## NT5C3B 5'-nucleotidase, Chlorocebus sabaeus [A0A0D9S2C0]

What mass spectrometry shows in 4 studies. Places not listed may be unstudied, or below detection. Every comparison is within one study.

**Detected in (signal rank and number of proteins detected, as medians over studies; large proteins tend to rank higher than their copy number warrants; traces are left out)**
• Vero E6 cells [rank 2900 of 5100 (2 studies, 2400 to 3300)]
• Vero E6 cells (Chlorocebus sabaeus with Severe acute respiratory syndrome coronavirus 2) [rank 2900 of 4400 (3 studies, 2700 to 3100)]
• COS-7 cells [rank 5300 of 7900 (1 study)]